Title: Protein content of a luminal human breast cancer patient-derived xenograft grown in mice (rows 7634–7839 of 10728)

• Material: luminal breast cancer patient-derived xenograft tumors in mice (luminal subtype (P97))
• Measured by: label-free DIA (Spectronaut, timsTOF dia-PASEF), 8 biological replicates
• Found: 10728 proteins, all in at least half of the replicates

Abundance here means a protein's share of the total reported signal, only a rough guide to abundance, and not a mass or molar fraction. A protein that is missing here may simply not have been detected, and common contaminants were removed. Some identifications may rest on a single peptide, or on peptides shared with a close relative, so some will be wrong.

gene,name,matched_species,abundance (ppm)
PCMTD2,Protein-L-isoaspartate O-methyltransferase domain-containing protein 2,Homo sapiens,5
IKBKG,NF-kappa-B essential modulator,Homo sapiens,5
TMEM184A,Transmembrane protein 184A,Homo sapiens,5
Erp44,Endoplasmic reticulum resident protein 44,Mus musculus,5
Ifi211,Interferon-activable protein 211,Mus musculus,5
KIAA2013,Uncharacterized protein KIAA2013,Homo sapiens,5
Maoa,Amine oxidase [flavin-containing] A,Mus musculus,5
Ppp1r21,Protein phosphatase 1 regulatory subunit 21,Mus musculus,5
Dpep1,Dipeptidase 1,Mus musculus,5
CDC42BPA,Serine/threonine-protein kinase MRCK alpha,Homo sapiens,5
IFT140,Intraflagellar transport protein 140 homolog,Homo sapiens,5
GFER,FAD-linked sulfhydryl oxidase ALR,Homo sapiens,5
Ino80,Chromatin-remodeling ATPase INO80,Mus musculus,5
Ufsp2,Ufm1-specific protease 2,Mus musculus,5
Spats2,Spermatogenesis-associated serine-rich protein 2,Mus musculus,5
CPNE2,Copine-2,Homo sapiens,4.9
NOL12,Nucleolar protein 12,Homo sapiens,4.9
MYH4,Myosin-4,Homo sapiens,4.9
TMEM209,Transmembrane protein 209,Homo sapiens,4.9
Smchd1,Structural maintenance of chromosomes flexible hinge domain-containing protein 1,Mus musculus,4.9
LTBP1,Latent-transforming growth factor beta-binding protein 1,Homo sapiens,4.9
LOXL2,Lysyl oxidase homolog 2,Homo sapiens,4.9
NLRP5,"NACHT, LRR and PYD domains-containing protein 5",Homo sapiens,4.9
RTL8C,Retrotransposon Gag-like protein 8C,Homo sapiens,4.9
PIGT,GPI-anchor transamidase component PIGT,Homo sapiens,4.9
Padi2,Protein-arginine deiminase type-2,Mus musculus,4.9
OLFM4,Olfactomedin-4,Homo sapiens,4.9
CT83,Kita-kyushu lung cancer antigen 1,Homo sapiens,4.9
Exosc4,Exosome complex component RRP41,Mus musculus,4.9
MBD4,Methyl-CpG-binding domain protein 4,Homo sapiens,4.9
TAOK2,Serine/threonine-protein kinase TAO2,Homo sapiens,4.9
ARHGAP12,Rho GTPase-activating protein 12,Homo sapiens,4.9
Sdcbp,Syntenin-1,Mus musculus,4.9
LAMA5,Laminin subunit alpha-5,Homo sapiens,4.9
Nup93,Nuclear pore complex protein Nup93,Mus musculus,4.9
DNAAF10,Dynein axonemal assembly factor 10,Homo sapiens,4.9
Pmpca,Mitochondrial-processing peptidase subunit alpha,Mus musculus,4.9
NUDT4B,Diphosphoinositol polyphosphate phosphohydrolase NUDT4B,Homo sapiens,4.9
Ntpcr,Cancer-related nucleoside-triphosphatase homolog,Mus musculus,4.9
TBC1D8B,TBC1 domain family member 8B,Homo sapiens,4.9
Nefm,Neurofilament medium polypeptide,Mus musculus,4.9
GALNS,N-acetylgalactosamine-6-sulfatase,Homo sapiens,4.9
INPP5B,"Type II inositol 1,4,5-trisphosphate 5-phosphatase",Homo sapiens,4.9
LRRC20,Leucine-rich repeat-containing protein 20,Homo sapiens,4.9
Wnk1,Serine/threonine-protein kinase WNK1,Mus musculus,4.9
ZNF552,Zinc finger protein 552,Homo sapiens,4.9
SP110,Sp110 nuclear body protein,Homo sapiens,4.9
TMEM120A,Transmembrane protein 120A,Homo sapiens,4.9
PRKCA,Protein kinase C alpha type,Homo sapiens,4.9
Zeb2,Zinc finger E-box-binding homeobox 2,Mus musculus,4.9
Kdm3b,Lysine-specific demethylase 3B,Mus musculus,4.9
RB1CC1,RB1-inducible coiled-coil protein 1,Homo sapiens,4.9
CDCA5,Sororin,Homo sapiens,4.9
MSL1,Male-specific lethal 1 homolog,Homo sapiens,4.9
ALKBH4,Alpha-ketoglutarate-dependent dioxygenase alkB homolog 4,Homo sapiens,4.9
MALSU1,Mitochondrial assembly of ribosomal large subunit protein 1,Homo sapiens,4.9
TERF2,Telomeric repeat-binding factor 2,Homo sapiens,4.9
TECPR2,Tectonin beta-propeller repeat-containing protein 2,Homo sapiens,4.9
FAM120A,Constitutive coactivator of PPAR-gamma-like protein 1,Mus musculus,4.9
Actbl2,Beta-actin-like protein 2,Mus musculus,4.9
Rcn2,Reticulocalbin-2,Mus musculus,4.9
C2CD2,C2 domain-containing protein 2,Homo sapiens,4.9
NES,Nestin,Homo sapiens,4.9
Pcca,"Propionyl-CoA carboxylase alpha chain, mitochondrial",Mus musculus,4.9
Cdc5l,Cell division cycle 5-like protein,Mus musculus,4.9
Mrto4,mRNA turnover protein 4 homolog,Mus musculus,4.9
TUBGCP6,Gamma-tubulin complex component 6,Homo sapiens,4.9
Cul2,Cullin-2,Mus musculus,4.9
RENBP,N-acylglucosamine 2-epimerase,Homo sapiens,4.9
OSBPL10,Oxysterol-binding protein-related protein 10,Homo sapiens,4.9
Plaa,Phospholipase A-2-activating protein,Mus musculus,4.9
TFCP2L1,Transcription factor CP2-like protein 1,Homo sapiens,4.8
Elp1,Elongator complex protein 1,Mus musculus,4.8
PRR14L,Protein PRR14L,Homo sapiens,4.8
FSAF1,40S small subunit processome assembly factor 1,Homo sapiens,4.8
MYORG,Myogenesis-regulating glycosidase,Homo sapiens,4.8
Kgd4,Alpha-ketoglutarate dehydrogenase component 4,Mus musculus,4.8
SENP2,Sentrin-specific protease 2,Homo sapiens,4.8
Ankrd44,Serine/threonine-protein phosphatase 6 regulatory ankyrin repeat subunit B,Mus musculus,4.8
P4HTM,Transmembrane prolyl 4-hydroxylase,Homo sapiens,4.8
TBC1D14,TBC1 domain family member 14,Homo sapiens,4.8
Itga11,Integrin alpha-11,Mus musculus,4.8
Mzt1,Mitotic-spindle organizing protein 1,Mus musculus,4.8
SH3PXD2A,SH3 and PX domain-containing protein 2A,Homo sapiens,4.8
DAPP1,Dual adapter for phosphotyrosine and 3-phosphotyrosine and 3-phosphoinositide,Homo sapiens,4.8
LMF1,Lipase maturation factor 1,Homo sapiens,4.8
COL1A2,Collagen alpha-2(I) chain,Homo sapiens,4.8
RPP21,Ribonuclease P protein subunit p21,Homo sapiens,4.8
SERINC1,Serine incorporator 1,Homo sapiens,4.8
ZWINT,Outer kinetochore KNL1 complex subunit ZWINT,Homo sapiens,4.8
Dhdh,"Trans-1,2-dihydrobenzene-1,2-diol dehydrogenase",Mus musculus,4.8
Acp5,Tartrate-resistant acid phosphatase type 5,Mus musculus,4.8
Rbm26,RNA-binding protein 26,Mus musculus,4.8
GCAT,"2-amino-3-ketobutyrate coenzyme A ligase, mitochondrial",Homo sapiens,4.8
ATPAF2,ATP synthase mitochondrial F1 complex assembly factor 2,Homo sapiens,4.8
PGLYRP2,N-acetylmuramoyl-L-alanine amidase,Homo sapiens,4.8
PNPLA6,Patatin-like phospholipase domain-containing protein 6,Homo sapiens,4.8
Fech,"Ferrochelatase, mitochondrial",Mus musculus,4.8
Mcmbp,Mini-chromosome maintenance complex-binding protein,Mus musculus,4.8
LPCAT2,Lysophosphatidylcholine acyltransferase 2,Homo sapiens,4.8
TBC1D12,TBC1 domain family member 12,Homo sapiens,4.8
HSCB,Iron-sulfur cluster co-chaperone protein HscB,Homo sapiens,4.8
Nherf2,Na(+)/H(+) exchange regulatory cofactor NHE-RF2,Mus musculus,4.8
DHRSX,Polyprenol dehydrogenase,Homo sapiens,4.8
WWC1,Protein KIBRA,Homo sapiens,4.8
Sez6l2,Seizure 6-like protein 2,Mus musculus,4.8
Prodh,"Proline dehydrogenase 1, mitochondrial",Mus musculus,4.8
COL12A1,Collagen alpha-1(XII) chain,Homo sapiens,4.8
VAMP2,Vesicle-associated membrane protein 2,Homo sapiens,4.8
Dpm1,Dolichol-phosphate mannosyltransferase subunit 1,Mus musculus,4.8
FAM76B,Protein FAM76B,Homo sapiens,4.8
BRD8,Bromodomain-containing protein 8,Homo sapiens,4.8
Ppp1r12a,Protein phosphatase 1 regulatory subunit 12A,Mus musculus,4.7
UNC13B,Protein unc-13 homolog B,Homo sapiens,4.7
MAP3K11,Mitogen-activated protein kinase kinase kinase 11,Homo sapiens,4.7
NRM,Nurim,Homo sapiens,4.7
C3orf38,Uncharacterized protein C3orf38,Homo sapiens,4.7
Csrp3,Cysteine and glycine-rich protein 3,Mus musculus,4.7
KDM4A,Lysine-specific demethylase 4A,Homo sapiens,4.7
GON4L,GON-4-like protein,Homo sapiens,4.7
TRIM22,E3 ubiquitin-protein ligase TRIM22,Homo sapiens,4.7
Cct4,T-complex protein 1 subunit delta,Mus musculus,4.7
APTX,Aprataxin,Homo sapiens,4.7
PAK6,Serine/threonine-protein kinase PAK 6,Homo sapiens,4.7
FOXO4,Forkhead box protein O4,Homo sapiens,4.7
Cttnbp2nl,CTTNBP2 N-terminal-like protein,Mus musculus,4.7
C5orf24,UPF0461 protein C5orf24,Homo sapiens,4.7
PDZRN3,E3 ubiquitin-protein ligase PDZRN3,Homo sapiens,4.7
Trip12,E3 ubiquitin-protein ligase TRIP12,Mus musculus,4.7
Pef1,Peflin,Mus musculus,4.7
Eif2d,Eukaryotic translation initiation factor 2D,Mus musculus,4.7
KCTD15,BTB/POZ domain-containing protein KCTD15,Homo sapiens,4.7
CAMKK1,Calcium/calmodulin-dependent protein kinase kinase 1,Homo sapiens,4.7
Arrb2,Beta-arrestin-2,Mus musculus,4.7
DHX34,Probable ATP-dependent RNA helicase DHX34,Homo sapiens,4.7
HELLS,Lymphoid-specific helicase,Homo sapiens,4.7
ZNF250,Zinc finger protein 250,Homo sapiens,4.7
AP5Z1,AP-5 complex subunit zeta-1,Homo sapiens,4.7
HPS3,BLOC-2 complex member HPS3,Homo sapiens,4.7
TBX3,T-box transcription factor TBX3,Homo sapiens,4.7
Tln2,Talin-2,Mus musculus,4.7
ARHGEF37,Rho guanine nucleotide exchange factor 37,Homo sapiens,4.7
CCNT1,Cyclin-T1,Homo sapiens,4.7
FHIP1B,FHF complex subunit HOOK-interacting protein 1B,Homo sapiens,4.7
Coro1c,Coronin-1C,Mus musculus,4.7
FNDC3A,Fibronectin type-III domain-containing protein 3A,Homo sapiens,4.7
MRM1,"rRNA methyltransferase 1, mitochondrial",Homo sapiens,4.7
Prune1,Exopolyphosphatase PRUNE1,Mus musculus,4.7
Dpp8,Dipeptidyl peptidase 8,Mus musculus,4.7
Lman2l,VIP36-like protein,Mus musculus,4.7
IQGAP3,Ras GTPase-activating-like protein IQGAP3,Homo sapiens,4.7
ALKBH3,Alpha-ketoglutarate-dependent dioxygenase alkB homolog 3,Homo sapiens,4.7
Atp6v1d,V-type proton ATPase subunit D,Mus musculus,4.7
AGTRAP,Type-1 angiotensin II receptor-associated protein,Homo sapiens,4.7
NOCT,Nocturnin,Homo sapiens,4.7
KBTBD4,Kelch repeat and BTB domain-containing protein 4,Homo sapiens,4.7
ZNF608,Zinc finger protein 608,Homo sapiens,4.6
Dcakd,Dephospho-CoA kinase domain-containing protein,Mus musculus,4.6
PLCH1,"1-phosphatidylinositol 4,5-bisphosphate phosphodiesterase eta-1",Homo sapiens,4.6
ULK1,Serine/threonine-protein kinase ULK1,Homo sapiens,4.6
FBXW2,F-box/WD repeat-containing protein 2,Homo sapiens,4.6
Rabggta,Geranylgeranyl transferase type-2 subunit alpha,Mus musculus,4.6
TPCN1,Two pore channel protein 1,Homo sapiens,4.6
SEC14L1,SEC14-like protein 1,Homo sapiens,4.6
TMX3,Protein disulfide-isomerase TMX3,Homo sapiens,4.6
DCP1B,mRNA-decapping enzyme 1B,Homo sapiens,4.6
HOXC10,Homeobox protein Hox-C10,Homo sapiens,4.6
DALRD3,DALR anticodon-binding domain-containing protein 3,Homo sapiens,4.6
Rpia,Ribose-5-phosphate isomerase,Mus musculus,4.6
Fes,Tyrosine-protein kinase Fes/Fps,Mus musculus,4.6
AMMECR1L,AMMECR1-like protein,Homo sapiens,4.6
YJU2B,Probable splicing factor YJU2B,Homo sapiens,4.6
GPD1,"Glycerol-3-phosphate dehydrogenase [NAD(+)], cytoplasmic",Homo sapiens,4.6
GSTP1,Glutathione S-transferase P,Homo sapiens,4.6
CTSF,Cathepsin F,Homo sapiens,4.6
AGPAT2,1-acyl-sn-glycerol-3-phosphate acyltransferase beta,Homo sapiens,4.6
Ppm1f,Protein phosphatase 1F,Mus musculus,4.6
C6orf89,Bombesin receptor-activated protein C6orf89,Homo sapiens,4.6
Gpd1,"Glycerol-3-phosphate dehydrogenase [NAD(+)], cytoplasmic",Mus musculus,4.6
Epdr1,Mammalian ependymin-related protein 1,Mus musculus,4.6
Manba,Beta-mannosidase,Mus musculus,4.6
FAM110B,Protein FAM110B,Homo sapiens,4.6
Idi1,Isopentenyl-diphosphate Delta-isomerase 1,Mus musculus,4.6
Akt1s1,Proline-rich AKT1 substrate 1,Mus musculus,4.6
Rpe,Ribulose-phosphate 3-epimerase,Mus musculus,4.6
Myom1,Myomesin-1,Mus musculus,4.6
TUT1,Speckle targeted PIP5K1A-regulated poly(A) polymerase,Homo sapiens,4.6
Dctn3,Dynactin subunit 3,Mus musculus,4.6
FERRY3,Ferry endosomal RAB5 effector complex subunit 3,Homo sapiens,4.6
Zw10,Centromere/kinetochore protein zw10 homolog,Mus musculus,4.6
Eif1a,Eukaryotic translation initiation factor 1A,Mus musculus,4.6
ADAMTS1,A disintegrin and metalloproteinase with thrombospondin motifs 1,Homo sapiens,4.6
Cmtr1,Cap-specific mRNA (nucleoside-2'-O-)-methyltransferase 1,Mus musculus,4.6
Acp1,Low molecular weight phosphotyrosine protein phosphatase,Mus musculus,4.6
SUPT20H,Transcription factor SPT20 homolog,Homo sapiens,4.6
Srp14,Signal recognition particle 14 kDa protein,Mus musculus,4.6
TSR2,Pre-rRNA-processing protein TSR2 homolog,Homo sapiens,4.6
G3bp2,Ras GTPase-activating protein-binding protein 2,Mus musculus,4.6
MAP4K3,Mitogen-activated protein kinase kinase kinase kinase 3,Homo sapiens,4.6
BRMS1,Breast cancer metastasis-suppressor 1,Homo sapiens,4.5
Ggcx,Vitamin K-dependent gamma-carboxylase,Mus musculus,4.5
Ldlrap1,Low density lipoprotein receptor adapter protein 1,Mus musculus,4.5
COX16,"Cytochrome c oxidase assembly protein COX16 homolog, mitochondrial",Homo sapiens,4.5
LPAR2,Lysophosphatidic acid receptor 2,Homo sapiens,4.5
EMC10,ER membrane protein complex subunit 10,Homo sapiens,4.5
Wdr77,Methylosome protein WDR77,Mus musculus,4.5